Title: A2M, Alpha-2-macroglobulin, Gallus gallus [A0A8V0ZKI9]

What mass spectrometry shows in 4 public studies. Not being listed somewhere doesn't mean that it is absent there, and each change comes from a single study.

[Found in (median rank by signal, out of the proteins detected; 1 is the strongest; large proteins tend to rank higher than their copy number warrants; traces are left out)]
- blood plasma | no. 15 of 660 (1 study)
- blood serum | no. 10 of 29 (1 study)
- liver | no. 790 of 5300 (1 study)
- brain | no. 2800 of 6300 (1 study)